# SPC25 SPC25 component of NDC80 kinetochore complex in Chlorocebus sabaeus

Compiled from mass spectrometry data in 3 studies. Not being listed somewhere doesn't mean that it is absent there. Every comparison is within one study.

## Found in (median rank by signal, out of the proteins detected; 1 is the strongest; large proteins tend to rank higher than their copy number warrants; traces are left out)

- Vero E6 cells (Chlorocebus sabaeus with Severe acute respiratory syndrome coronavirus 2): no. 1800 of 5200 (2 studies, 1600 to 2000)
- Vero E6 cells: no. 2000 of 5100 (2 studies, 1500 to 2500)
- COS-7 cells: no. 3000 of 7900 (1 study)